bioF, 8-amino-7-oxononanoate synthase in Pseudomonas aeruginosa

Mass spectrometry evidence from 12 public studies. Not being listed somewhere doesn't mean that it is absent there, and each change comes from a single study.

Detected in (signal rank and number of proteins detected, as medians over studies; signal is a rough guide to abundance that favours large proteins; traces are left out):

cultured cells (Pseudomonas aeruginosa with Pseudomonas phage WCHPA-P1) — #1200 of 3400 (1 study)
cultured cells (Pseudomonas aeruginosa with Pseudomonas phage phiKZ) — #1300 of 3300 (1 study)
cultured cells — #1800 of 3000 (11 studies, middle half 1400 to 2100)

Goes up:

24 h carbon starvation (after nitrogen starvation) vs 48 h nitrogen starvation [Pseudomonas aeruginosa UCBPP-PA14 cells in MOPS minimal medium]: 1.8-fold (n=4)

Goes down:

carbenicillin (4 h) vs untreated 4 h control [Pseudomonas aeruginosa clinical isolate LESB58 grown in cation-adjusted Mueller-Hinton broth]: 2.5-fold (n=4)